Title: YWHAG – 14-3-3 protein gamma in Macaca mulatta

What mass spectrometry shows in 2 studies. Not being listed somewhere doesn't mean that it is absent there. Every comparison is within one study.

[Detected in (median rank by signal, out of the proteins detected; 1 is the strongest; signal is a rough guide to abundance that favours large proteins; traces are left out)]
• superior temporal gyrus  rank 27 of 6000 (1 study)
• frontal pole  rank 38 of 6000 (1 study)
• supramarginal gyrus  rank 39 of 6200 (1 study)
• entorhinal cortex  rank 21 of 1300 (1 study)
• hippocampus  rank 45 of 5800 (1 study)
• hypothalamus  rank 48 of 6100 (1 study)
• primary visual cortex  rank 22 of 1200 (1 study)
• dorsolateral prefrontal cortex  rank 29 of 1100 (1 study)
• adrenal gland  rank 120 of 7100 (1 study)
• pituitary gland  rank 230 of 7200 (1 study)
• fallopian tube  rank 270 of 6400 (1 study)
• stomach  rank 320 of 6600 (1 study)
• spleen  rank 340 of 6400 (1 study)
• uterus  rank 330 of 4800 (1 study)
• carotid artery  rank 320 of 4500 (1 study)
• facial skin  rank 310 of 3400 (1 study)
• thyroid gland  rank 380 of 5000 (1 study)
• ovary  rank 360 of 4400 (1 study)
• cecum  rank 440 of 6500 (1 study)
• thymus  rank 470 of 6800 (1 study)
• ileocecum  rank 440 of 5300 (1 study)
• duodenum  rank 510 of 5900 (1 study)
• skeletal muscle  rank 300 of 2000 (1 study)
• heart  rank 400 of 3300 (1 study)
• liver  rank 510 of 4900 (1 study)
• femoral artery  rank 480 of 3500 (1 study)
• pancreas  rank 620 of 5300 (1 study)
• kidney  rank 860 of 5900 (1 study)
• femoral vein  rank 950 of 3300 (1 study)
• lung  rank 2200 of 6200 (1 study)
• aortic arch  rank 3200 of 4800 (1 study)